# Protein abundance in human HEK293T cells transfected with an empty vector [1-207 of 5407]

Human embryonic kidney HEK293T cells were transfected with an empty expression vector as the control arm of an experiment that overexpressed the acetyltransferase HBO1. These lysates were analysed as whole-cell proteomes without any enrichment for modified peptides. HEK293T cells are a transformed kidney-derived line that expresses a number of neuronal-type proteins.

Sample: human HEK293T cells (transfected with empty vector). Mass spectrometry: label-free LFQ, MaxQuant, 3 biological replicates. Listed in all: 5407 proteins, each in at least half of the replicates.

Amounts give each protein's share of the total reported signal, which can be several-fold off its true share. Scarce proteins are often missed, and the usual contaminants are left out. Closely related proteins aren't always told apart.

- H4C1 (Histone H4) [P62805]: 14000 ppm
- H2BC12L/H2BC12 (Histone H2B type F-S) [P57053]: 10000 ppm
- H2AC14/H2AC12/H2AJ/… (Histone H2A type 1-J) [Q99878]: 8500 ppm
- H1-2 (Histone H1.2) [P16403]: 8100 ppm
- ACTG1 (Actin, cytoplasmic 2) [P63261]: 7300 ppm
- H3-3A (Histone H3.3) [P84243]: 6900 ppm
- HNRNPA2B1 (Heterogeneous nuclear ribonucleoproteins A2/B1) [P22626]: 6600 ppm
- RPS27A/UBA52/UBB/… (Ubiquitin-ribosomal protein eS31 fusion protein) [P62979]: 6300 ppm
- EEF1A1/EEF1A1P5 (Elongation factor 1-alpha 1) [P68104]: 6000 ppm
- TUBA1B/TUBA4A (Tubulin alpha-1B chain) [P68363]: 5600 ppm
- HSP90AB1 (Heat shock protein HSP 90-beta) [P08238]: 5400 ppm
- LDHA (L-lactate dehydrogenase A chain) [P00338]: 4900 ppm
- NPM1 (Nucleophosmin) [P06748]: 4700 ppm
- GAPDH (Glyceraldehyde-3-phosphate dehydrogenase) [P04406]: 4200 ppm
- EEF2 (Elongation factor 2) [P13639]: 4000 ppm
- TUBB (Tubulin beta chain) [P07437]: 3800 ppm
- TXN (Thioredoxin) [P10599]: 3800 ppm
- NME2 (Nucleoside diphosphate kinase B) [P22392]: 3700 ppm
- HNRNPC (Heterogeneous nuclear ribonucleoproteins C1/C2) [P07910]: 3500 ppm
- LDHB (L-lactate dehydrogenase B chain) [P07195]: 3400 ppm
- RAN (GTP-binding nuclear protein Ran) [P62826]: 3300 ppm
- TUBB4B (Tubulin beta-4B chain) [P68371]: 3300 ppm
- ALDOA (Fructose-bisphosphate aldolase A) [P04075]: 3200 ppm
- HNRNPU (Heterogeneous nuclear ribonucleoprotein U) [Q00839]: 3100 ppm
- HSPD1 (60 kDa heat shock protein, mitochondrial) [P10809]: 3100 ppm
- HNRNPA1/HNRNPA1L2 (Heterogeneous nuclear ribonucleoprotein A1) [P09651]: 3000 ppm
- ENO1 (Alpha-enolase) [P06733]: 3000 ppm
- SERBP1 (SERPINE1 mRNA-binding protein 1) [Q8NC51]: 2900 ppm
- HSP90AA1 (Heat shock protein HSP 90-alpha) [P07900]: 2900 ppm
- PRDX1 (Peroxiredoxin-1) [Q06830]: 2800 ppm
- HSPA1B/HSPA1A (Heat shock 70 kDa protein 1B) [P0DMV9]: 2800 ppm
- YWHAE (14-3-3 protein epsilon) [P62258]: 2700 ppm
- SOD1 (Superoxide dismutase [Cu-Zn]) [P00441]: 2700 ppm
- MIF (Macrophage migration inhibitory factor) [P14174]: 2700 ppm
- TPI1 (Triosephosphate isomerase) [P60174]: 2700 ppm
- PPIA (Peptidyl-prolyl cis-trans isomerase A) [P62937]: 2600 ppm
- CKB (Creatine kinase B-type) [P12277]: 2600 ppm
- ACTC1/ACTA2/ACTG2/… (Actin, alpha cardiac muscle 1) [P68032]: 2600 ppm
- YWHAZ (14-3-3 protein zeta/delta) [P63104]: 2500 ppm
- HSPE1 (10 kDa heat shock protein, mitochondrial) [P61604]: 2400 ppm
- RPLP0/RPLP0P6 (Large ribosomal subunit protein uL10) [P05388]: 2400 ppm
- VIM (Vimentin) [P08670]: 2300 ppm
- RPL29 (Large ribosomal subunit protein eL29) [P47914]: 2300 ppm
- H2BC11 (Histone H2B type 1-J) [P06899]: 2300 ppm
- HSPA8 (Heat shock cognate 71 kDa protein) [P11142]: 2300 ppm
- RPS28 (Small ribosomal subunit protein eS28) [P62857]: 2200 ppm
- PKM (Pyruvate kinase PKM) [P14618]: 2200 ppm
- RPN2 (Dolichyl-diphosphooligosaccharide--protein glycosyltransferase subunit 2) [P04844]: 2200 ppm
- RPL28 (Large ribosomal subunit protein eL28) [P46779]: 2100 ppm
- RPS14 (Small ribosomal subunit protein uS11) [P62263]: 2100 ppm
- HNRNPK (Heterogeneous nuclear ribonucleoprotein K) [P61978]: 2100 ppm
- SLC25A5 (ADP/ATP translocase 2) [P05141]: 2000 ppm
- HNRNPD (Heterogeneous nuclear ribonucleoprotein D0) [Q14103]: 2000 ppm
- EEF1D (Elongation factor 1-delta) [P29692]: 2000 ppm
- PFN1 (Profilin-1) [P07737]: 2000 ppm
- NCL (Nucleolin) [P19338]: 2000 ppm
- ATRIP (ATR-interacting protein) [Q8WXE1]: 2000 ppm
- GSTP1 (Glutathione S-transferase P) [P09211]: 1900 ppm
- SUMO2/SUMO4 (Small ubiquitin-related modifier 2) [P61956]: 1900 ppm
- EIF5A/EIF5AL1/EIF5A2 (Eukaryotic translation initiation factor 5A-1) [P63241]: 1900 ppm
- PGAM1 (Phosphoglycerate mutase 1) [P18669]: 1900 ppm
- RPL23 (Large ribosomal subunit protein uL14) [P62829]: 1900 ppm
- HNRNPH1 (Heterogeneous nuclear ribonucleoprotein H) [P31943]: 1900 ppm
- HNRNPA3 (Heterogeneous nuclear ribonucleoprotein A3) [P51991]: 1900 ppm
- PCBP2 (Poly(rC)-binding protein 2) [Q15366]: 1900 ppm
- RPL12 (Large ribosomal subunit protein uL11) [P30050]: 1800 ppm
- RPS6 (Small ribosomal subunit protein eS6) [P62753]: 1800 ppm
- SRSF7 (Serine/arginine-rich splicing factor 7) [Q16629]: 1800 ppm
- TUBB2B (Tubulin beta-2B chain) [Q9BVA1]: 1800 ppm
- PRDX4 (Peroxiredoxin-4) [Q13162]: 1800 ppm
- RPL6 (Large ribosomal subunit protein eL6) [Q02878]: 1700 ppm
- RPL35A (Large ribosomal subunit protein eL33) [P18077]: 1700 ppm
- PHGDH (D-3-phosphoglycerate dehydrogenase) [O43175]: 1700 ppm
- EEF1G (Elongation factor 1-gamma) [P26641]: 1700 ppm
- CFL1 (Cofilin-1) [P23528]: 1700 ppm
- PTBP1 (Polypyrimidine tract-binding protein 1) [P26599]: 1700 ppm
- ATP5PD (ATP synthase peripheral stalk subunit d, mitochondrial) [O75947]: 1700 ppm
- RPL7A (Large ribosomal subunit protein eL8) [P62424]: 1700 ppm
- PTMA (Prothymosin alpha) [P06454]: 1700 ppm
- PFKM (ATP-dependent 6-phosphofructokinase, muscle type) [P08237]: 1700 ppm
- EIF4A1 (Eukaryotic initiation factor 4A-I) [P60842]: 1600 ppm
- RPL13 (Large ribosomal subunit protein eL13) [P26373]: 1600 ppm
- RPL5 (Large ribosomal subunit protein uL18) [P46777]: 1600 ppm
- HMGB1/HMGB1P1 (High mobility group protein B1) [P09429]: 1600 ppm
- TKT (Transketolase) [P29401]: 1600 ppm
- PARP1 (Poly [ADP-ribose] polymerase 1) [P09874]: 1600 ppm
- SET/SETSIP (Protein SET) [Q01105]: 1600 ppm
- RPS3A (Small ribosomal subunit protein eS1) [P61247]: 1600 ppm
- UBA1 (Ubiquitin-like modifier-activating enzyme 1) [P22314]: 1600 ppm
- DDX17 (Probable ATP-dependent RNA helicase DDX17) [Q92841]: 1600 ppm
- KPNB1 (Importin subunit beta-1) [Q14974]: 1500 ppm
- PRDX6 (Peroxiredoxin-6) [P30041]: 1500 ppm
- RPSA (Small ribosomal subunit protein uS2) [P08865]: 1500 ppm
- RPS23 (Small ribosomal subunit protein uS12) [P62266]: 1500 ppm
- RPS18 (Small ribosomal subunit protein uS13) [P62269]: 1500 ppm
- PGK1 (Phosphoglycerate kinase 1) [P00558]: 1500 ppm
- MDH2 (Malate dehydrogenase, mitochondrial) [P40926]: 1500 ppm
- MRPS9 (Small ribosomal subunit protein uS9m) [P82933]: 1500 ppm
- CCT2 (T-complex protein 1 subunit beta) [P78371]: 1500 ppm
- PTGES3 (Prostaglandin E synthase 3) [Q15185]: 1500 ppm
- RPS5 (Small ribosomal subunit protein uS7) [P46782]: 1500 ppm
- RPLP1 (Large ribosomal subunit protein P1) [P05386]: 1500 ppm
- RPS19 (Small ribosomal subunit protein eS19) [P39019]: 1500 ppm
- RPL11 (Large ribosomal subunit protein uL5) [P62913]: 1500 ppm
- PEBP1 (Phosphatidylethanolamine-binding protein 1) [P30086]: 1500 ppm
- SRCAP (Helicase SRCAP) [Q6ZRS2]: 1500 ppm
- RPL10A (Large ribosomal subunit protein uL1) [P62906]: 1400 ppm
- RPL4 (Large ribosomal subunit protein uL4) [P36578]: 1400 ppm
- RPLP2 (Large ribosomal subunit protein P2) [P05387]: 1400 ppm
- CALR (Calreticulin) [P27797]: 1400 ppm
- RANBP1 (Ran-specific GTPase-activating protein) [P43487]: 1400 ppm
- YBX1 (Y-box-binding protein 1) [P67809]: 1400 ppm
- RPL15 (Large ribosomal subunit protein eL15) [P61313]: 1400 ppm
- CANX (Calnexin) [P27824]: 1400 ppm
- SUPT16H (FACT complex subunit SPT16) [Q9Y5B9]: 1400 ppm
- PA2G4 (Proliferation-associated protein 2G4) [Q9UQ80]: 1400 ppm
- RPL35 (Large ribosomal subunit protein uL29) [P42766]: 1400 ppm
- C1QBP (Complement component 1 Q subcomponent-binding protein, mitochondrial) [Q07021]: 1400 ppm
- BLTP3A (Bridge-like lipid transfer protein family member 3A) [Q6BDS2]: 1400 ppm
- PRDX2 (Peroxiredoxin-2) [P32119]: 1400 ppm
- RPL14 (Large ribosomal subunit protein eL14) [P50914]: 1400 ppm
- RBMX (RNA-binding motif protein, X chromosome) [P38159]: 1400 ppm
- SFPQ (Splicing factor, proline- and glutamine-rich) [P23246]: 1400 ppm
- SETDB1 (Histone-lysine N-methyltransferase SETDB1) [Q15047]: 1400 ppm
- CCT5 (T-complex protein 1 subunit epsilon) [P48643]: 1300 ppm
- RPL30 (Large ribosomal subunit protein eL30) [P62888]: 1300 ppm
- GLO1 (Lactoylglutathione lyase) [Q04760]: 1300 ppm
- CUL5 (Cullin-5) [Q93034]: 1300 ppm
- YWHAQ (14-3-3 protein theta) [P27348]: 1300 ppm
- EEF1B2 (Elongation factor 1-beta) [P24534]: 1300 ppm
- HNRNPM (Heterogeneous nuclear ribonucleoprotein M) [P52272]: 1300 ppm
- H2AX/H2AC1 (Histone H2AX) [P16104]: 1300 ppm
- DNAAF10 (Dynein axonemal assembly factor 10) [Q96MX6]: 1300 ppm
- IMPDH2 (Inosine-5'-monophosphate dehydrogenase 2) [P12268]: 1300 ppm
- HNRNPA0 (Heterogeneous nuclear ribonucleoprotein A0) [Q13151]: 1300 ppm
- ERH (Enhancer of rudimentary homolog) [P84090]: 1300 ppm
- CKMT1A (Creatine kinase U-type, mitochondrial) [P12532]: 1300 ppm
- ATP5F1B (ATP synthase F(1) complex subunit beta, mitochondrial) [P06576]: 1300 ppm
- RPL8 (Large ribosomal subunit protein uL2) [P62917]: 1300 ppm
- RPL26 (Large ribosomal subunit protein uL24) [P61254]: 1300 ppm
- CCT4 (T-complex protein 1 subunit delta) [P50991]: 1300 ppm
- UBFD1 (Ubiquitin domain-containing protein UBFD1) [O14562]: 1300 ppm
- RPL19 (Large ribosomal subunit protein eL19) [P84098]: 1200 ppm
- RPS8 (Small ribosomal subunit protein eS8) [P62241]: 1200 ppm
- RPL23A (Large ribosomal subunit protein uL23) [P62750]: 1200 ppm
- STIP1 (Stress-induced-phosphoprotein 1) [P31948]: 1200 ppm
- RPL31 (Large ribosomal subunit protein eL31) [P62899]: 1200 ppm
- RPL32 (Large ribosomal subunit protein eL32) [P62910]: 1200 ppm
- PRDX3 (Thioredoxin-dependent peroxide reductase, mitochondrial) [P30048]: 1200 ppm
- EML4 (Echinoderm microtubule-associated protein-like 4) [Q9HC35]: 1200 ppm
- RPS13 (Small ribosomal subunit protein uS15) [P62277]: 1200 ppm
- RPL3 (Large ribosomal subunit protein uL3) [P39023]: 1200 ppm
- RPS27 (Small ribosomal subunit protein eS27) [P42677]: 1200 ppm
- PDIA3 (Protein disulfide-isomerase A3) [P30101]: 1200 ppm
- RACK1 (Small ribosomal subunit protein RACK1) [P63244]: 1200 ppm
- XRCC6 (X-ray repair cross-complementing protein 6) [P12956]: 1100 ppm
- CCT6A (T-complex protein 1 subunit zeta) [P40227]: 1100 ppm
- ANP32A (Acidic leucine-rich nuclear phosphoprotein 32 family member A) [P39687]: 1100 ppm
- FUS (RNA-binding protein FUS) [P35637]: 1100 ppm
- NONO (Non-POU domain-containing octamer-binding protein) [Q15233]: 1100 ppm
- PHB2 (Prohibitin-2) [Q99623]: 1100 ppm
- RPS3 (Small ribosomal subunit protein uS3) [P23396]: 1100 ppm
- AFDN (Afadin) [P55196]: 1100 ppm
- RPL36A (Large ribosomal subunit protein eL42) [P83881]: 1100 ppm
- HMGB2 (High mobility group protein B2) [P26583]: 1100 ppm
- RPS25 (Small ribosomal subunit protein eS25) [P62851]: 1100 ppm
- PCNA (Proliferating cell nuclear antigen) [P12004]: 1100 ppm
- NME1 (Nucleoside diphosphate kinase A) [P15531]: 1100 ppm
- RPL7 (Large ribosomal subunit protein uL30) [P18124]: 1100 ppm
- ARF1/ARF3 (ADP-ribosylation factor 1) [P84077]: 1100 ppm
- HSP90B1 (Endoplasmin) [P14625]: 1100 ppm
- RPS20 (Small ribosomal subunit protein uS10) [P60866]: 1100 ppm
- SRSF2 (Serine/arginine-rich splicing factor 2) [Q01130]: 1100 ppm
- DDX39B (Spliceosome RNA helicase DDX39B) [Q13838]: 1100 ppm
- H2AZ2/H2AZ1 (Histone H2A.V) [Q71UI9]: 1100 ppm
- RPL13A (Large ribosomal subunit protein uL13) [P40429]: 1100 ppm
- CALM3/CALM2/CALM1 (Calmodulin-3) [P0DP25]: 1100 ppm
- RPL10 (Large ribosomal subunit protein uL16) [P27635]: 1100 ppm
- CCT7 (T-complex protein 1 subunit eta) [Q99832]: 1100 ppm
- UCHL1 (Ubiquitin carboxyl-terminal hydrolase isozyme L1) [P09936]: 1000 ppm
- MDH1 (Malate dehydrogenase, cytoplasmic) [P40925]: 1000 ppm
- SRSF1 (Serine/arginine-rich splicing factor 1) [Q07955]: 1000 ppm
- PPIB (Peptidyl-prolyl cis-trans isomerase B) [P23284]: 1000 ppm
- RPS11 (Small ribosomal subunit protein uS17) [P62280]: 1000 ppm
- RPL18 (Large ribosomal subunit protein eL18) [Q07020]: 1000 ppm
- PAICS (Bifunctional phosphoribosylaminoimidazole carboxylase/phosphoribosylaminoimidazole succinocarboxamide synthetase) [P22234]: 1000 ppm
- RPL9 (Large ribosomal subunit protein uL6) [P32969]: 1000 ppm
- PRPF8 (Pre-mRNA-processing-splicing factor 8) [Q6P2Q9]: 1000 ppm
- TMSB10 (Thymosin beta-10) [P63313]: 1000 ppm
- RPS21 (Small ribosomal subunit protein eS21) [P63220]: 1000 ppm
- YWHAB (14-3-3 protein beta/alpha) [P31946]: 1000 ppm
- IPO5 (Importin-5) [O00410]: 1000 ppm
- AKR1B1 (Aldo-keto reductase family 1 member B1) [P15121]: 1000 ppm
- PCBP1 (Poly(rC)-binding protein 1) [Q15365]: 1000 ppm
- TCP1 (T-complex protein 1 subunit alpha) [P17987]: 1000 ppm
- HNRNPDL (Heterogeneous nuclear ribonucleoprotein D-like) [O14979]: 1000 ppm
- LMF2 (Lipase maturation factor 2) [Q9BU23]: 990 ppm
- ILF3 (Interleukin enhancer-binding factor 3) [Q12906]: 990 ppm
- ATP5F1A (ATP synthase F(1) complex subunit alpha, mitochondrial) [P25705]: 990 ppm
- FKBP4 (Peptidyl-prolyl cis-trans isomerase FKBP4) [Q02790]: 990 ppm
- CCT3 (T-complex protein 1 subunit gamma) [P49368]: 990 ppm
- MARCKSL1 (MARCKS-related protein) [P49006]: 980 ppm
- DHX9 (ATP-dependent RNA helicase A) [Q08211]: 980 ppm
- FASN (Fatty acid synthase) [P49327]: 980 ppm
- HNRNPL (Heterogeneous nuclear ribonucleoprotein L) [P14866]: 980 ppm
- KHDRBS1 (KH domain-containing, RNA-binding, signal transduction-associated protein 1) [Q07666]: 970 ppm
- DDX3X/DDX3Y (ATP-dependent RNA helicase DDX3X) [O00571]: 970 ppm

Core histones lead the ranking, followed by actin, heterogeneous nuclear ribonucleoproteins, translation elongation factors, tubulins, HSP90 and glycolytic enzymes, which is typical of a proliferating cultured line. Creatine kinase B ranks fairly high, in keeping with the neuronal-like character of this line.